UCHL1 Ubiquitin carboxyl-terminal hydrolase isozyme L1, Equus caballus

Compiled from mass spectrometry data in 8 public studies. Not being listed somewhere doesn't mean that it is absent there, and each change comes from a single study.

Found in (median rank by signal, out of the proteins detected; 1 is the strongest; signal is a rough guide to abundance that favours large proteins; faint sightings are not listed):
- left atrium: no. 250 of 3100 (3 studies, 180 to 530)
- myofibroblasts: no. 260 of 3200 (1 study)
- dental pulp: no. 140 of 880 (1 study)
- common digital extensor tendon: no. 370 of 3800 (1 study)
- left ventricle: no. 420 of 3600 (2 studies, 210 to 630)
- right atrium: no. 560 of 3900 (2 studies, 320 to 790)
- superficial digital flexor tendon: no. 630 of 4600 (1 study)
- yolk sac fluid: no. 250 of 660 (1 study)
- deep digital flexor tendon: no. 720 of 3900 (1 study)
- right ventricle: no. 860 of 4600 (1 study)
- endometrium: no. 1000 of 2000 (1 study)

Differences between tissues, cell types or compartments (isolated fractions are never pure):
- Equus caballus; deep digital flexor tendon vs common digital extensor tendon: 1.9-fold lower (n=19)
- Equus caballus; superficial digital flexor tendon vs common digital extensor tendon: 1.7-fold lower (n=19)